Serine-threonine kinase receptor-associated protein (At3g15610) in Arabidopsis thaliana

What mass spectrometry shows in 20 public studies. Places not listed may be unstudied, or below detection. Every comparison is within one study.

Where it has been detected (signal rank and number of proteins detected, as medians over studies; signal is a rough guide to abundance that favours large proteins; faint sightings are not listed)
* seedling; rank 1500 of 4500 (8 studies, middle half 920 to 3100)
* seed; rank 930 of 1400 (1 study)
* leaf; rank 1800 of 4000 (2 studies, 1400 to 2200)
* rosette; rank 1500 of 2500 (1 study)
* leaf epidermis (Arabidopsis thaliana with Fusarium graminearum); rank 2000 of 3600 (1 study)
* root; rank 3000 of 7600 (3 studies, 1800 to 4500)
* leaf epidermis; rank 2200 of 3700 (1 study)
* whole plant; rank 4300 of 8500 (2 studies, 4200 to 4400)

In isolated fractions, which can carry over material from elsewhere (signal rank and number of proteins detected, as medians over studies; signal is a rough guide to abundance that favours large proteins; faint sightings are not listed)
* hypocotyl, cytosol; rank 440 of 2900 (1 study)

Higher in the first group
* nitrogen starvation vs control with nitrogen, in atg7 knockout, in Arabidopsis thaliana plants: 1.6x (n=4)

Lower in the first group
* Cvi-0 vs Col-0, imbibed seeds, monosomal fraction, in seeds of Arabidopsis thaliana accession Cvi-0 vs seeds of Arabidopsis thaliana accession Col-0: 2.2x (n=3)
* Cvi-0 vs Col-0, imbibed seeds, polysomal fraction, in seeds of Arabidopsis thaliana accession Cvi-0 vs seeds of Arabidopsis thaliana accession Col-0: 2.5x (n=3)